Caenorhabditis elegans Ig-like domain-containing protein (avr-15)

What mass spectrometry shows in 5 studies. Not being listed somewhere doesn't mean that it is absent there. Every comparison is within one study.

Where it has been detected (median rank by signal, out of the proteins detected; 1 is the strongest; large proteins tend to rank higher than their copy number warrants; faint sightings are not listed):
  young adult  rank 2300 of 4900 (1 study)
  whole animal  rank 4100 of 6000 (1 study)

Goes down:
  whole L1 larvae of Caenorhabditis elegans lin-52(n771) mutants; UV-B (60 mJ/cm2, 6 h) vs mock treatment: 1.8-fold (n=5)
  insoluble protein aggregates from Caenorhabditis elegans; day 6 vs day 0, wild type: quantified only in wt D0 (n=3)
  whole adult Caenorhabditis elegans worms fed E. coli HT115; adult day 12 vs adult day 2, both control RNAi: quantified only in control day 2 (n=5)